**BPTI/Kunitz inhibitor domain-containing protein (CELE_Y49G5A.1), Caenorhabditis elegans**

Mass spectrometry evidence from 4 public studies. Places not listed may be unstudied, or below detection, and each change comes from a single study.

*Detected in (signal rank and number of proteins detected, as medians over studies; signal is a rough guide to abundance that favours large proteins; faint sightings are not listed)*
* whole body | #1900 of 5100 (2 studies, 1800 to 2100)
* whole animal | #2300 of 3600 (2 studies, 1100 to 3500)

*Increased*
* tif-1A RNAi vs control RNAi at adult day 12, in whole adult Caenorhabditis elegans worms fed E. coli HT115: 2.1-fold (n=5)

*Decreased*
* ncl-1 RNAi vs control RNAi at adult day 6, in whole adult Caenorhabditis elegans worms fed E. coli HT115: 2.5-fold (n=5)
* ncl-1 RNAi vs control RNAi at adult day 12, in whole adult Caenorhabditis elegans worms fed E. coli HT115: 2.1-fold (n=5)
* ptl-1(ok621) knockout vs wild type, in whole adult Caenorhabditis elegans worms at day 2: 4.5-fold (n=3)